## Bacteroides thetaiotaomicron BT_2385 (23S rRNA (Adenine(2030)-N(6))-methyltransferase RlmJ) [Q8A557]

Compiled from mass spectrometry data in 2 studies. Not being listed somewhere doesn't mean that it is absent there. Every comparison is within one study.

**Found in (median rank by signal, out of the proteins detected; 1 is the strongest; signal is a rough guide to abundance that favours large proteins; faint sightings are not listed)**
* cultured cells (Bacteroides thetaiotaomicron with Agathobacter rectalis)  rank 1100 of 2000 (1 study)
* cultured cells  rank 1200 of 2000 (1 study)

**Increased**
* Bacteroides thetaiotaomicron VPI-5482 cultures in minimal medium; egg-white protein vs glucose as sole carbon source: 3.8-fold (n=3)